## Dual-specificity kinase (ROHU_022475), Labeo rohita

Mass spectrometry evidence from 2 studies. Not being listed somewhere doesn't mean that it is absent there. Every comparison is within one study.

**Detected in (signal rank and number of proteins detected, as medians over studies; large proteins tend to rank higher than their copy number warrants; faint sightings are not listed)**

- kidney  rank 170 of 820 (1 study)
- kidney (Labeo rohita with Edwardsiella tarda)  rank 230 of 660 (1 study)
- intestine  rank 690 of 2000 (1 study)